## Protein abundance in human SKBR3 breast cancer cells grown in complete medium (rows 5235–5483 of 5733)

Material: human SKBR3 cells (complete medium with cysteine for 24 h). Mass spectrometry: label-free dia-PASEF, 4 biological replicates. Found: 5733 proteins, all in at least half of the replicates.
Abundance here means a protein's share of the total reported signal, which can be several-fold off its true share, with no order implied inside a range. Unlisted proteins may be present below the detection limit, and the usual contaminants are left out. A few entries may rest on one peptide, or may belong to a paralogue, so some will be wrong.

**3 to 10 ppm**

| Symbol | Protein |
| --- | --- |
| ABITRAM | Protein Abitram |
| ACOT9 | Acyl-coenzyme A thioesterase 9, mitochondrial |
| ACSF2 | Medium-chain acyl-CoA ligase ACSF2, mitochondrial |
| ACTR6 | Actin-related protein 6 |
| AFG2B | ATPase family gene 2 protein homolog B |
| AGFG2 | Arf-GAP domain and FG repeat-containing protein 2 |
| AGO1 | Protein argonaute-1 |
| AKAP11 | A-kinase anchor protein 11 |
| ALAS1 | 5-aminolevulinate synthase, non-specific, mitochondrial |
| ANAPC1 | Anaphase-promoting complex subunit 1 |
| ANKRD13A | Ankyrin repeat domain-containing protein 13A |
| ARFRP1 | ADP-ribosylation factor-related protein 1 |
| ATXN1L | Ataxin-1-like |
| AZI2 | 5-azacytidine-induced protein 2 |
| BACE2 | Beta-secretase 2 |
| BAHD1 | Bromo adjacent homology domain-containing 1 protein |
| BCAP29 | B-cell receptor-associated protein 29 |
| BCL9 | B-cell CLL/lymphoma 9 protein |
| BCR | Breakpoint cluster region protein |
| BEND3 | BEN domain-containing protein 3 |
| BIN3 | Bridging integrator 3 |
| BORCS6 | BLOC-1-related complex subunit 6 |
| BRD1 | Bromodomain-containing protein 1 |
| BRI3BP | BRI3-binding protein |
| BSPRY | B box and SPRY domain-containing protein |
| C19orf12 | Protein C19orf12 |
| C9orf152 | Uncharacterized protein C9orf152 |
| CAMKMT | Calmodulin-lysine N-methyltransferase |
| CAPN15 | Calpain-15 |
| CCDC120 | Coiled-coil domain-containing protein 120 |
| CCDC28A | Coiled-coil domain-containing protein 28A |
| CCDC85C | Coiled-coil domain-containing protein 85C |
| CCM2 | Cerebral cavernous malformations 2 protein |
| CCNB2 | G2/mitotic-specific cyclin-B2 |
| CCP110 | Centriolar coiled-coil protein of 110 kDa |
| CDK17 | Cyclin-dependent kinase 17 |
| CDS2 | Phosphatidate cytidylyltransferase 2 |
| CDYL2 | Chromodomain Y-like protein 2 |
| CENPT | Centromere protein T |
| CGNL1 | Cingulin-like protein 1 |
| CHFR | E3 ubiquitin-protein ligase CHFR |
| CHM | Rab proteins geranylgeranyltransferase component A 1 |
| CLK3 | Dual specificity protein kinase CLK3 |
| CMAS | N-acylneuraminate cytidylyltransferase |
| COQ7 | NADPH-dependent 3-demethoxyubiquinone 3-hydroxylase, mitochondrial |
| CPOX | Oxygen-dependent coproporphyrinogen-III oxidase, mitochondrial |
| CPTP | Ceramide-1-phosphate transfer protein |
| CRACR2A | EF-hand calcium-binding domain-containing protein 4B |
| CREB3L2 | Cyclic AMP-responsive element-binding protein 3-like protein 2 |
| CROCC | Rootletin |
| CTH | Cystathionine gamma-lyase |
| CTSH | Pro-cathepsin H |
| CUX2 | Homeobox protein cut-like 2 |
| CXXC1 | CXXC-type zinc finger protein 1 |
| CYRIA | CYFIP-related Rac1 interactor A |
| DCAF10 | DDB1- and CUL4-associated factor 10 |
| DEPDC5 | GATOR1 complex protein DEPDC5 |
| DHPS | Deoxyhypusine synthase |
| DNAJA4 | DnaJ homolog subfamily A member 4 |
| DYNLT3 | Dynein light chain Tctex-type 3 |
| ECSIT | Evolutionarily conserved signaling intermediate in Toll pathway, mitochondrial |
| EDEM2 | ER degradation-enhancing alpha-mannosidase-like protein 2 |
| EED | Polycomb protein EED |
| EEF1AKMT2 | EEF1A lysine methyltransferase 2 |
| ELF2 | ETS-related transcription factor Elf-2 |
| ENDOU | Uridylate-specific endoribonuclease |
| EPHA2 | Ephrin type-A receptor 2 |
| ERGIC2 | Endoplasmic reticulum-Golgi intermediate compartment protein 2 |
| ESCO2 | N-acetyltransferase ESCO2 |
| EURL | Protein EURL homolog |
| EXOSC1 | Exosome complex component CSL4 |
| FA2H | Fatty acid 2-hydroxylase |
| FAAP100 | Fanconi anemia core complex-associated protein 100 |
| FAM13A | Protein FAM13A |
| FAM219A | Protein FAM219A |
| FAM222B | Protein FAM222B |
| FANCD2 | Fanconi anemia group D2 protein |
| FARP1 | FERM, ARHGEF and pleckstrin domain-containing protein 1 |
| FCHSD2 | F-BAR and double SH3 domains protein 2 |
| FDFT1 | Squalene synthase |
| FHIP1B | FHF complex subunit HOOK-interacting protein 1B |
| FOXM1 | Forkhead box protein M1 |
| FOXP1 | Forkhead box protein P1 |
| FRY | Protein furry homolog |
| GAS2L1 | GAS2-like protein 1 |
| GATAD1 | GATA zinc finger domain-containing protein 1 |
| GLT8D1 | Glycosyltransferase 8 domain-containing protein 1 |
| GOLGA7 | Golgin subfamily A member 7 |
| GPD1 | Glycerol-3-phosphate dehydrogenase [NAD(+)], cytoplasmic |
| GPT2 | Alanine aminotransferase 2 |
| GRK2 | Beta-adrenergic receptor kinase 1 |
| GTF2H2/GTF2H2C | General transcription factor IIH subunit 2 |
| HDHD5 | Haloacid dehalogenase-like hydrolase domain-containing 5 |
| HECTD3 | E3 ubiquitin-protein ligase HECTD3 |
| HIVEP2 | Transcription factor HIVEP2 |
| HLA-E | HLA class I histocompatibility antigen, alpha chain E |
| HPS5 | BLOC-2 complex member HPS5 |
| HSD17B8 | (3R)-3-hydroxyacyl-CoA dehydrogenase |
| HUS1 | Checkpoint protein HUS1 |
| IFT88 | Intraflagellar transport protein 88 homolog |
| INTS10 | Integrator complex subunit 10 |
| IRX2 | Iroquois-class homeodomain protein IRX-2 |
| ITGB6 | Integrin beta-6 |
| KIFC3 | Kinesin-like protein KIFC3 |
| KRAS | GTPase KRas |
| LAMB2 | Laminin subunit beta-2 |
| LENG8 | Leukocyte receptor cluster member 8 |
| LIPA | Lysosomal acid lipase/cholesteryl ester hydrolase |
| LPIN2 | Phosphatidate phosphatase LPIN2 |
| LPIN3 | Phosphatidate phosphatase LPIN3 |
| MAFG | Transcription factor MafG |
| MAIP1 | m-AAA protease-interacting protein 1, mitochondrial |
| MAN1A2 | Mannosyl-oligosaccharide 1,2-alpha-mannosidase IB |
| MAN2B2 | Epididymis-specific alpha-mannosidase |
| MANBA | Beta-mannosidase |
| MAPKAPK2 | MAP kinase-activated protein kinase 2 |
| MAPRE3 | Microtubule-associated protein RP/EB family member 3 |
| MAST2 | Microtubule-associated serine/threonine-protein kinase 2 |
| MCU | Calcium uniporter protein, mitochondrial |
| MDFIC | MyoD family inhibitor domain-containing protein |
| MECR | Enoyl-[acyl-carrier-protein] reductase, mitochondrial |
| METAP1D | Methionine aminopeptidase 1D, mitochondrial |
| MFN1 | Mitofusin-1 |
| MLLT10 | Protein AF-10 |
| MNT | Max-binding protein MNT |
| MOB1B/MOB1A | MOB kinase activator 1B |
| MPDU1 | Mannose-P-dolichol utilization defect 1 protein |
| MRPL39 | Large ribosomal subunit protein mL39 |
| MRPL57 | Large ribosomal subunit protein mL63 |
| MRPS33 | Small ribosomal subunit protein mS33 |
| MTBP | Mdm2-binding protein |
| MTRR | Methionine synthase reductase |
| MTSS2 | Protein MTSS 2 |
| MTX1 | Metaxin-1 |
| NACC2 | Nucleus accumbens-associated protein 2 |
| NAF1 | H/ACA ribonucleoprotein complex non-core subunit NAF1 |
| NAGA | Alpha-N-acetylgalactosaminidase |
| NCKIPSD | NCK-interacting protein with SH3 domain |
| NCOA2 | Nuclear receptor coactivator 2 |
| NDUFA9 | NADH dehydrogenase [ubiquinone] 1 alpha subcomplex subunit 9, mitochondrial |
| NEDD9 | Enhancer of filamentation 1 |
| NEK1 | Serine/threonine-protein kinase Nek1 |
| NEMP1 | Nuclear envelope integral membrane protein 1 |
| NEPRO | Nucleolus and neural progenitor protein |
| NLE1 | Notchless protein homolog 1 |
| NLRP2 | NACHT, LRR and PYD domains-containing protein 2 |
| NOL9 | Polynucleotide 5'-hydroxyl-kinase NOL9 |
| NRBP2 | Nuclear receptor-binding protein 2 |
| NT5C3A | Cytosolic 5'-nucleotidase 3A |
| NUF2 | Kinetochore protein Nuf2 |
| OPTN | Optineurin |
| PABIR1 | PPP2R1A-PPP2R2A-interacting phosphatase regulator 1 |
| PAPOLG | Poly(A) polymerase gamma |
| PDZRN3 | E3 ubiquitin-protein ligase PDZRN3 |
| PHKB | Phosphorylase b kinase regulatory subunit beta |
| PIAS3 | E3 SUMO-protein ligase PIAS3 |
| PIGU | GPI-anchor transamidase component PIGU |
| PIMREG | Protein PIMREG |
| PITRM1 | Presequence protease, mitochondrial |
| PLD2 | Phospholipase D2 |
| PMS1 | PMS1 protein homolog 1 |
| PNKD | Probable thioesterase PNKD |
| PPM1F | Protein phosphatase 1F |
| PRKAR1B | cAMP-dependent protein kinase type I-beta regulatory subunit |
| PSME4 | Proteasome activator complex subunit 4 |
| PTPN2 | Tyrosine-protein phosphatase non-receptor type 2 |
| PTPN3 | Tyrosine-protein phosphatase non-receptor type 3 |
| PUS7L | Pseudouridylate synthase PUS7L |
| R3HDM2 | R3H domain-containing protein 2 |
| RAB29 | Ras-related protein Rab-7L1 |
| RELB | Transcription factor RelB |
| REST | RE1-silencing transcription factor |
| RINT1 | RAD50-interacting protein 1 |
| RNASEH1 | Ribonuclease H1 |
| RNF11 | RING finger protein 11 |
| RNF41 | E3 ubiquitin-protein ligase NRDP1 |
| RPIA | Ribose-5-phosphate isomerase |
| RPTOR | Regulatory-associated protein of mTOR |
| RRAGB/RRAGA | Ras-related GTP-binding protein B |
| RUBCN | Run domain Beclin-1-interacting and cysteine-rich domain-containing protein |
| RXRA | Retinoic acid receptor RXR-alpha |
| SBF1 | Myotubularin-related protein 5 |
| SCAND1 | SCAN domain-containing protein 1 |
| SCFD2 | Sec1 family domain-containing protein 2 |
| SCRN2 | Secernin-2 |
| SDCBP2 | Syntenin-2 |
| SEC11C | Signal peptidase complex catalytic subunit SEC11C |
| SELENOM | Selenoprotein M |
| SENP1 | Sentrin-specific protease 1 |
| SH2B1 | SH2B adapter protein 1 |
| SHPK | Sedoheptulokinase |
| SIDT2 | SID1 transmembrane family member 2 |
| SIVA1 | Apoptosis regulatory protein Siva |
| SLC35F6 | Solute carrier family 35 member F6 |
| SLC39A14 | Metal cation symporter ZIP14 |
| SLC44A1 | Choline transporter-like protein 1 |
| SLC6A9 | Sodium- and chloride-dependent glycine transporter 1 |
| SLC7A6 | Y+L amino acid transporter 2 |
| SNX16 | Sorting nexin-16 |
| SOAT1 | Sterol O-acyltransferase 1 |
| SPATA33 | Spermatogenesis-associated protein 33 |
| SPRY1 | Protein sprouty homolog 1 |
| SSX2IP | Afadin- and alpha-actinin-binding protein |
| ST3GAL4 | CMP-N-acetylneuraminate-beta-galactosamide-alpha-2,3-sialyltransferase 4 |
| STARD3NL | STARD3 N-terminal-like protein |
| STK25 | Serine/threonine-protein kinase 25 |
| STX18 | Syntaxin-18 |
| SYNGR3 | Synaptogyrin-3 |
| SYT15 | Synaptotagmin-15 |
| TAF3 | Transcription initiation factor TFIID subunit 3 |
| TAF9 | Transcription initiation factor TFIID subunit 9 |
| TCEAL1 | Transcription elongation factor A protein-like 1 |
| TMBIM1 | Protein lifeguard 3 |
| TMEM185B | Transmembrane protein 185B |
| TMEM201 | Transmembrane protein 201 |
| TMEM51 | Transmembrane protein 51 |
| TMEM70 | Transmembrane protein 70, mitochondrial |
| TNFRSF12A | Tumor necrosis factor receptor superfamily member 12A |
| TNRC6A | Trinucleotide repeat-containing gene 6A protein |
| TOMM5 | Mitochondrial import receptor subunit TOM5 homolog |
| TONSL | Tonsoku-like protein |
| TRADD | Tumor necrosis factor receptor type 1-associated DEATH domain protein |
| TRAPPC1 | Trafficking protein particle complex subunit 1 |
| TRAPPC4 | Trafficking protein particle complex subunit 4 |
| TRMT10A | tRNA methyltransferase 10 homolog A |
| TTC17 | Tetratricopeptide repeat protein 17 |
| TTI1 | TELO2-interacting protein 1 homolog |
| TUT1 | Speckle targeted PIP5K1A-regulated poly(A) polymerase |
| TWSG1 | Twisted gastrulation protein homolog 1 |
| UBALD1 | UBA-like domain-containing protein 1 |
| UBE3C | Ubiquitin-protein ligase E3C |
| UQCC6 | Ubiquinol-cytochrome c reductase complex assembly factor 6 |
| USP1 | Ubiquitin carboxyl-terminal hydrolase 1 |
| USP28 | Ubiquitin carboxyl-terminal hydrolase 28 |
| USP42 | Ubiquitin carboxyl-terminal hydrolase 42 |
| UTP4 | U3 small nucleolar RNA-associated protein 4 homolog |
| VMP1 | Vacuole membrane protein 1 |
| VPS11 | Vacuolar protein sorting-associated protein 11 homolog |
| WASHC5 | WASH complex subunit 5 |
| WDR76 | WD repeat-containing protein 76 |
| YEATS2 | YEATS domain-containing protein 2 |
| ZCRB1 | Zinc finger CCHC-type and RNA-binding motif-containing protein 1 |
| ZFP28 | Zinc finger protein 28 homolog |
| ZFYVE9 | Zinc finger FYVE domain-containing protein 9 |
| ZKSCAN8 | Zinc finger protein with KRAB and SCAN domains 8 |
| ZNF16 | Zinc finger protein 16 |
| ZNF3 | Zinc finger protein 3 |
| ZNF507 | Zinc finger protein 507 |
| ZNF639 | Zinc finger protein 639 |